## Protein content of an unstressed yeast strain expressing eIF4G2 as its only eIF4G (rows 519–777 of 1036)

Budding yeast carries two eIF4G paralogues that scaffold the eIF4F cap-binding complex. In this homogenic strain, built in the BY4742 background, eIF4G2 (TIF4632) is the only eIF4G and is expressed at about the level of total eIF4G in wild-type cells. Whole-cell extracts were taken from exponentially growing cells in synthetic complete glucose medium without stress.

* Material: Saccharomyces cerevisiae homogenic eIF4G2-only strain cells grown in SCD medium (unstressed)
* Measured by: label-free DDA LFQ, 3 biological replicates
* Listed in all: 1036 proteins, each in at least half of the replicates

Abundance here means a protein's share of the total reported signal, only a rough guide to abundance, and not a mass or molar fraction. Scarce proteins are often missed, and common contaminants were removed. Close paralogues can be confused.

* SEC24 — 160 ppm
* APE2 — 160 ppm
* PHB1 — 160 ppm
* RPL37B — 160 ppm, detected in 2 of 3
* NOG1 — 160 ppm
* CPA2 — 160 ppm
* TRP3 — 160 ppm
* CDC42 — 160 ppm
* PTC2 — 160 ppm
* ADE6 — 160 ppm
* PIS1 — 160 ppm
* NPT1 — 160 ppm
* SCP160 — 150 ppm
* PRS5 — 150 ppm
* SBA1 — 150 ppm
* GLC7 — 150 ppm
* ALO1 — 150 ppm
* NMD3 — 150 ppm
* YCP4 — 150 ppm
* NEW1 — 150 ppm
* YPK2 — 150 ppm, detected in 2 of 3
* TOM40 — 150 ppm
* LSC1 — 150 ppm
* RPA190 — 150 ppm
* SRO9 — 150 ppm
* RAS2 — 150 ppm
* PDR5 — 150 ppm
* NUG1 — 150 ppm
* ELO3 — 150 ppm
* DUT1 — 150 ppm
* HOM3 — 140 ppm
* ERV29 — 140 ppm
* ARO1 — 140 ppm
* GRE2 — 140 ppm, detected in 2 of 3
* SMF3 — 140 ppm, detected in 2 of 3
* PRE10 — 140 ppm
* HXT1 — 140 ppm
* COR1 — 140 ppm
* PYP1 — 140 ppm
* HMF1 — 140 ppm
* CDC28 — 140 ppm
* RPA135 — 140 ppm
* MDH1 — 140 ppm
* QCR2 — 140 ppm
* ZRC1 — 140 ppm
* MRP8 — 140 ppm
* ADE4 — 140 ppm
* PRP43 — 140 ppm
* PUP2 — 140 ppm
* NCL1 — 140 ppm
* SPF1 — 140 ppm
* IRC24 — 140 ppm
* CPA1 — 140 ppm
* RRP3 — 140 ppm
* POB3 — 140 ppm
* ERG27 — 130 ppm
* SAM4 — 130 ppm
* RHO5 — 130 ppm
* PUP1 — 130 ppm
* FAA4 — 130 ppm
* ARD1 — 130 ppm
* ARL1 — 130 ppm
* AAP1 — 130 ppm
* URA4 — 130 ppm
* ABF2 — 130 ppm
* MDH3 — 130 ppm
* STO1 — 130 ppm
* LSB3 — 130 ppm
* GPX2 — 130 ppm
* YNR021W — 130 ppm
* ACB1 — 130 ppm
* ARG4 — 130 ppm
* CBR1 — 130 ppm
* MIS1 — 130 ppm
* MEU1 — 130 ppm
* RPN7 — 130 ppm
* MTC1 — 130 ppm
* ERG9 — 130 ppm
* SAC1 — 130 ppm
* AAH1 — 130 ppm
* CHA1 — 120 ppm
* RRB1 — 120 ppm
* NCP1 — 120 ppm
* ZEO1 — 120 ppm
* TUP1 — 120 ppm
* PUF6 — 120 ppm
* CCS1 — 120 ppm
* YET1 — 120 ppm
* LYS9 — 120 ppm
* YKR018C — 120 ppm
* MRT4 — 120 ppm
* KRE2 — 120 ppm
* MGE1 — 120 ppm
* TPD3 — 120 ppm, detected in 2 of 3
* GLO3 — 120 ppm
* SEC13 — 120 ppm
* NAT1 — 120 ppm
* SSO2 — 120 ppm, detected in 2 of 3
* RLP24 — 120 ppm
* KTR1 — 120 ppm
* SCS2 — 120 ppm
* ERP1 — 120 ppm
* PAN5 — 120 ppm
* ARC40 — 120 ppm
* SLC1 — 120 ppm
* BCY1 — 120 ppm
* ERG1 — 110 ppm
* YPT52 — 110 ppm
* MAE1 — 110 ppm
* SEC28 — 110 ppm
* KAP95 — 110 ppm
* ALD5 — 110 ppm
* ADE12 — 110 ppm
* XRN1 — 110 ppm
* YMR027W — 110 ppm
* VTC2 — 110 ppm
* CRM1 — 110 ppm
* RPN8 — 110 ppm
* MNN9 — 110 ppm
* RKI1 — 110 ppm
* HNT1 — 110 ppm
* CAJ1 — 110 ppm
* ADE17 — 110 ppm
* UBP6 — 110 ppm
* RPL9B — 110 ppm
* VTC4 — 110 ppm
* CAR2 — 110 ppm
* FSH1 — 110 ppm
* ATP3 — 110 ppm
* ARC15 — 110 ppm
* VAC8 — 110 ppm
* CAP2 — 110 ppm
* RAD23 — 110 ppm
* SRM1 — 100 ppm
* NOG2 — 100 ppm
* STE24 — 100 ppm
* ZPR1 — 100 ppm
* HAM1 — 100 ppm
* NDE1 — 100 ppm
* GCN20 — 100 ppm
* HIS4 — 100 ppm
* RFA1 — 100 ppm
* VPS74 — 100 ppm
* MDN1 — 100 ppm
* RNQ1 — 100 ppm
* SXM1 — 100 ppm
* ADE1 — 100 ppm
* KGD2 — 100 ppm
* ADE2 — 100 ppm
* HTZ1 — 100 ppm
* GCD2 — 100 ppm
* RBG2 — 99 ppm
* URA6 — 99 ppm
* SPT16 — 99 ppm
* LAP3 — 98 ppm
* PRM15 — 98 ppm
* STT3 — 97 ppm
* RPA12 — 97 ppm
* PUP3 — 97 ppm, detected in 2 of 3
* RPO21 — 97 ppm
* CDC12 — 97 ppm
* CCP1 — 97 ppm
* TOM20 — 97 ppm
* OAC1 — 96 ppm
* RRP5 — 96 ppm
* ELO1 — 95 ppm
* AIM45 — 95 ppm
* NOP7 — 95 ppm
* ETR1 — 95 ppm
* SVF1 — 95 ppm
* EXG1 — 95 ppm
* SPN1 — 95 ppm
* ARC18 — 94 ppm
* RPB8 — 94 ppm
* NIF3 — 94 ppm
* FSF1 — 93 ppm
* RSP5 — 92 ppm
* PYC1 — 92 ppm
* GRX2 — 92 ppm
* MAK11 — 92 ppm
* KRR1 — 91 ppm
* BNA6 — 91 ppm, detected in 2 of 3
* DBP3 — 90 ppm
* TCB1 — 90 ppm, detected in 2 of 3
* YIR035C — 89 ppm
* DBP8 — 89 ppm
* HMT1 — 89 ppm
* NOP13 — 88 ppm
* PCS60 — 88 ppm
* YDL086W — 88 ppm, detected in 2 of 3
* ARO7 — 88 ppm
* NFS1 — 88 ppm
* HIS7 — 87 ppm
* SEC18 — 87 ppm
* RIO2 — 87 ppm
* DBP9 — 87 ppm
* DCS1 — 87 ppm
* LSC2 — 87 ppm
* RPA43 — 87 ppm
* RPA49 — 86 ppm
* SER33 — 86 ppm
* MTR4 — 86 ppm
* SRP68 — 85 ppm
* CPS1 — 85 ppm
* UTP15 — 85 ppm
* PNO1 — 85 ppm
* GET4 — 85 ppm
* RIB3 — 85 ppm, detected in 2 of 3
* SEC7 — 85 ppm
* DPH5 — 85 ppm, detected in 2 of 3
* HMO1 — 84 ppm
* RBG1 — 84 ppm
* PHO13 — 84 ppm
* RSC8 — 84 ppm
* PSE1 — 84 ppm
* ENP1 — 84 ppm
* SRP72 — 83 ppm
* PUT2 — 83 ppm, detected in 2 of 3
* RPB7 — 83 ppm
* CBC2 — 82 ppm
* PRO1 — 82 ppm
* YSA1 — 82 ppm
* KRE33 — 81 ppm
* YBL036C — 81 ppm
* VMA10 — 81 ppm
* SRP54 — 81 ppm
* GGA2 — 80 ppm
* APE1 — 80 ppm
* PRX1 — 79 ppm, detected in 2 of 3
* CDC3 — 79 ppm
* MCR1 — 79 ppm
* NAN1 — 79 ppm
* DIC1 — 79 ppm
* OPI3 — 79 ppm, detected in 2 of 3
* SHP1 — 79 ppm
* NHP2 — 78 ppm
* DIM1 — 77 ppm
* RVS167 — 77 ppm
* TUM1 — 77 ppm
* ZRT1 — 76 ppm, detected in 2 of 3
* DOG2/DOG1 — 76 ppm
* NUP57 — 76 ppm
* TWF1 — 75 ppm
* BCH1 — 75 ppm
* RPL22B — 75 ppm
* PNP1 — 75 ppm
* RFC2 — 75 ppm
* ARO3 — 75 ppm
* EMI2 — 74 ppm, detected in 2 of 3
* CAR1 — 74 ppm
* GCD7 — 74 ppm
* QNS1 — 74 ppm
* AIM9 — 74 ppm
* ELP2 — 73 ppm
* RPN12 — 73 ppm
* DRS1 — 73 ppm
* KTR3 — 73 ppm
* SPT5 — 73 ppm
* HOG1 — 73 ppm